## Gallus gallus Uncharacterized protein (NID2)

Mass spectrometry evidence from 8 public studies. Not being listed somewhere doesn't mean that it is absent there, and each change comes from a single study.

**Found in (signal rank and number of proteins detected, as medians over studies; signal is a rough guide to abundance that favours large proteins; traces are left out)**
* skeletal muscle: #270 of 1000 (1 study)
* blood plasma: #290 of 660 (1 study)
* breast muscle: #850 of 1300 (1 study)
* bursa of Fabricius (Gallus gallus with Reticuloendotheliosis virus): #2100 of 5600 (1 study)
* liver: #2200 of 5300 (1 study)
* midbrain: #2600 of 5800 (1 study)
* chondrogenic micromass culture: #4100 of 5900 (1 study)

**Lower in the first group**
* day 6 vs day 1 of chondrogenic culture [chondrogenic micromass cultures from chicken embryonic limb bud chondroprogenitor cells]: 1.7× (n=3)

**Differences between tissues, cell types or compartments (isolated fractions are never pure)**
* migrasomes (collagen) vs cell body [Gallus gallus embryo cells]: 3.9× higher (n=3)
* migrasomes (trypsin) vs cell body [Gallus gallus embryo cells]: 3.2× higher (n=2)